Protein content of whole testis from 12-day-old wild-type mice (rows 1–329 of 8570)

Whole testes were taken from wild-type laboratory mice 12 days after birth, during the first wave of spermatogenesis, when germ cells are entering meiosis. At this age the testis holds Sertoli cells, interstitial cells and early germ cells, but no haploid spermatids yet. The samples served as controls for a study of the X-linked Mir465 microRNA cluster, which has been proposed as a hybrid sterility factor.

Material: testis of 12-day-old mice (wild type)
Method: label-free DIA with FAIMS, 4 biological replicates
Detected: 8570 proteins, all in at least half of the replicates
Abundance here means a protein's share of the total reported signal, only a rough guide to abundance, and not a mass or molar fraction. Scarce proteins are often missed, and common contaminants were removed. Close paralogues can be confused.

H4c1  3%
H2bc9/H2bc4  1.6%
Eef1a1  1.4%
H2ac4/H2ac6/H2ac7/…  1.3%
Hsp90ab1  0.79%
Gstm2  0.67%
Tuba1c  0.64%
Tubb4b  0.54%
Actb/Actg1  0.5%
Hsp90b1  0.46%
Hspe1  0.42%
Vim  0.42%
Ppia  0.41%
H1-3  0.4%
Gstm1  0.4%
H1-1  0.38%
Pkm  0.38%
Akr1b1  0.37%
Hspa5  0.35%
Ywhab  0.35%
Atp5f1a  0.34%
Gapdh  0.34%
H3f4  0.33%
Pdia3  0.33%
Rps27a  0.32%
Hspa2  0.31%
Prdx1  0.31%
Vcp  0.3%
Ncl  0.29%
Hnrnpa2b1  0.28%
Ywhae  0.28%
Mdh2  0.28%
Slc25a4  0.27%
Pebp1  0.27%
Uchl1  0.27%
Tf  0.26%
Rps18  0.26%
Tuba3a  0.24%
Rpl27a  0.24%
Tubb5  0.23%
Hnrnpu  0.23%
Sod1  0.22%
Ran  0.22%
Rpl4  0.22%
Hnrnpa3  0.22%
Eef2  0.22%
Hspa8  0.22%
Actbl2  0.22%
Hbb-b1  0.21%
Anxa5  0.21%
Pcbp2  0.21%
H3-5/H3-3a  0.21%
Hspa1b  0.21%
H2bc1  0.21%
Scml2  0.21%
Rps9  0.2%
Eif4a1  0.2%
Ddx17  0.19%
Gsta3  0.19%
Ahcy  0.19%
Ube2n  0.18%
Hnrnpk  0.18%
Prdx6  0.18%
Anxa2  0.18%
Ywhaz  0.18%
Hadhb  0.18%
Atp5f1b  0.17%
Rpl6  0.17%
Ldhb  0.17%
Rpl8  0.17%
Aldh1a1  0.17%
Ddx39b  0.17%
Rps3a  0.17%
Slc25a5  0.17%
Ldha  0.17%
Rps16  0.17%
Apoa1  0.16%
Hsp90aa1  0.16%
Srsf1  0.16%
Npm1  0.16%
Aldh2  0.16%
Rab11a  0.16%
Rpl13  0.16%
Sfpq  0.16%
Prdx2  0.15%
Hspd1  0.15%
Eftud2  0.15%
Rps13  0.15%
Cct3  0.15%
Rps25  0.15%
Rack1  0.15%
Rps3  0.15%
Calr  0.14%
Ywhaq  0.14%
Phgdh  0.14%
Mdh1  0.14%
Rpl7  0.14%
Aldoa  0.14%
Rpsa  0.13%
Rpl18  0.13%
Cltc  0.13%
Vdac2  0.13%
Hmgcs2  0.13%
Lgals1  0.13%
Vdac3  0.13%
Rps4x  0.13%
Hnrnpa1  0.13%
Hadh  0.13%
Anp32a  0.13%
Hbb-bs  0.13%
Gsta4  0.13%
Rpl15  0.13%
Rpl10a  0.12%
Rps21  0.12%
Pabpc1  0.12%
Slc25a31  0.12%
Ptbp1  0.12%
Rpl27  0.12%
Rbbp4  0.12%
Col1a2  0.12%
Isyna1  0.12%
Gstm6  0.12%
Srsf7  0.12%
Rplp0  0.12%
Tcp1  0.12%
Pfn1  0.11%
Cct8  0.11%
Lmnb1  0.11%
Srsf3  0.11%
Eef1d  0.11%
Rpl7a  0.11%
Nme2  0.11%
Phb2  0.11%
Cct4  0.11%
Pgam1  0.11%
P4hb  0.11%
Eif5a2  0.11%
Rpl22  0.11%
H2az1/H2az2  0.11%
Ttr  0.11%
Fus  0.11%
Tubb6  0.11%
Clic1  0.11%
Tpm3  0.11%
Hbb-b2  0.11%
Slc25a3  0.1%
Ube2v1  0.1%
Hnrnph1  0.1%
Rps10  0.1%
Rpl5  0.1%
Ptges3  0.1%
Rps8  0.1%
H1-5  0.1%
Acaa2  0.1%
Fbl  0.1%
Ppib  0.1%
Rpl31  0.1%
Zbed5  0.1%
Hnrnpc  0.098%
Dpysl2  0.097%
Tkt  0.097%
Txn  0.097%
Rps12  0.096%
Rpl10  0.095%
Pdia6  0.095%
Arf1  0.094%
Hnrnpl  0.094%
Eef1g  0.094%
Rps2  0.093%
Myl6  0.093%
Rpl36  0.092%
Rps19  0.092%
H1-4  0.092%
Psat1  0.091%
Cfl1  0.091%
Fkbp4  0.091%
Snrpd3  0.091%
Cs  0.091%
Hspa4  0.09%
Hspa9  0.09%
Phb1  0.09%
Oat  0.09%
Ywhah  0.09%
Fau  0.089%
Eif4a3  0.088%
Aco2  0.088%
Tst  0.088%
Ddx5  0.088%
Hmgb2  0.087%
Erp29  0.087%
Ddost  0.087%
Slc25a18  0.086%
Rpl28  0.085%
Pcna  0.085%
Nasp  0.085%
Cct5  0.084%
Prdx5  0.084%
Ndufa4  0.084%
Fabp3  0.083%
Got2  0.083%
Rac1  0.082%
Pgd  0.082%
Set  0.082%
Rps20  0.082%
Prkcsh  0.082%
Cct6a  0.082%
Rhox8  0.081%
Snrpe  0.081%
Mtco2  0.08%
Rpl36a  0.079%
Srsf2  0.079%
Basp1  0.079%
Psmb6  0.079%
Atp5mf  0.079%
Spta1  0.079%
Ppa1  0.078%
Fasn  0.078%
Srsf4  0.078%
Rpl24  0.078%
Rpl9  0.078%
Rpl30  0.077%
Rpl14  0.077%
Tomm34  0.076%
Ctsd  0.076%
Pcbp1  0.076%
Gnb2  0.076%
Dars1  0.076%
Trim28  0.075%
Cct2  0.075%
Serpinb6  0.075%
Sub1  0.075%
Gdi2  0.075%
Psma7  0.075%
Rps5  0.074%
Rpl18a  0.074%
Rpl23  0.074%
Park7  0.074%
Snrpb/Snrpn  0.074%
Ppp2r1a  0.074%
Idh1  0.073%
Tufm  0.073%
Hnrnpr  0.073%
Serpina1a  0.073%
Me1  0.072%
Gamt  0.072%
H1-0  0.072%
Psma5  0.072%
Dhx9  0.072%
Cct7  0.071%
Rpl32  0.071%
D1Pas1  0.071%
Acat1  0.07%
Ssb  0.07%
Fkbp3  0.07%
Rps17  0.07%
Rpl12  0.069%
Atic  0.069%
Atp5pb  0.069%
Rpl3  0.069%
Stip1  0.069%
Rps27l  0.069%
Pdia4  0.069%
Rps11  0.069%
Uqcrc1  0.069%
Rcc2  0.068%
Dstn  0.068%
Atp5po  0.068%
Rab5a  0.068%
Sarnp  0.068%
Rps6  0.068%
Prpf19  0.067%
Prxl2a  0.067%
Uba1  0.067%
Hmgb3  0.066%
Psma4  0.066%
Nudc  0.066%
Hnrnpm  0.066%
Rpl11  0.065%
Vcl  0.065%
Akap12  0.065%
Rps15a  0.065%
Rdx  0.064%
Eno1  0.064%
Rpl35  0.064%
Banf1  0.064%
Hmgb1  0.064%
Clta  0.063%
Khsrp  0.063%
Gsr  0.063%
Atp5f1c  0.063%
Rpl19  0.063%
Cycs  0.063%
Macroh2a1  0.062%
Sdha  0.062%
Hp1bp3  0.062%
Pafah1b2  0.062%
Polr2c  0.062%
Anxa6  0.062%
Ganab  0.061%
Hpx  0.061%
Pafah1b3  0.061%
Vdac1  0.061%
U2af2  0.06%
Taldo1  0.06%
Akr1b8  0.06%
Rps14  0.06%
Sfxn3  0.06%
Cox4i1  0.06%
Mcm5  0.06%
Hdac6  0.06%
Eif2s1  0.059%
Rpn1  0.059%
Gstp1  0.059%
Col6a1  0.059%
Lsm3  0.059%
Myh9  0.059%
Cand1  0.059%
Pa2g4  0.058%
Gatm  0.058%
Myh11  0.058%
Cse1l  0.058%
Psme1  0.058%
Hsd17b4  0.057%
Bcat2  0.057%
Apex1  0.057%
Tex101  0.057%
Slc3a2  0.057%
Rap1a  0.057%
Lman2  0.057%

Histones, translation factors, chaperones and cytoskeletal proteins lead the list, as expected for a cell-dense, proliferating tissue. Values are each protein's share of the total protein signal, not absolute amounts. Hspa2, a testis-enriched HSP70 chaperone needed in meiosis, ranks among the more abundant proteins, consistent with germ cells entering meiotic prophase.